Title: Mus musculus Nr1h2, Oxysterols receptor LXR-beta [Q60644]

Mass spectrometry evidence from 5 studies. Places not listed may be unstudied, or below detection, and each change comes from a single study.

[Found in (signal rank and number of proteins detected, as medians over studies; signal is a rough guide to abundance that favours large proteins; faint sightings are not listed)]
CD8+ T cells  rank 4100 of 6500 (1 study)
microglia  rank 5300 of 8300 (2 studies, 4200 to 6400)

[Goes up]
activated vs naive [primary B cells from mouse lymph nodes]: 1.6× (n=3)
CD3/CD28 activation for 24 h vs non-stimulated, empty vector [primary CD4+ T cells from mice transduced with an empty vector]: 1.5× (n=4)
CD3/CD28 activation for 48 h vs non-stimulated, empty vector [primary CD4+ T cells from mice transduced with an empty vector]: 1.6× (n=4)

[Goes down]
LPS and IL-4 (24 h) vs naive [CD19+ B cells sorted from lymph nodes of adult C57BL/6 mice]: 1.6× (n=3)
anti-CD40 + IL-4 (40 h) vs naive [B cells purified from lymph nodes of adult C57BL/6 mice]: 2.7× (n=3)
anti-IgM (40 h) vs naive [B cells purified from lymph nodes of adult C57BL/6 mice]: quantified only in naive (n=3)
anti-IgM + anti-CD40 (40 h) vs naive [B cells purified from lymph nodes of adult C57BL/6 mice]: quantified only in naive (n=3)
anti-IgM + anti-CD40 + IL-4 (40 h) vs naive [B cells purified from lymph nodes of adult C57BL/6 mice]: 2.6× (n=3)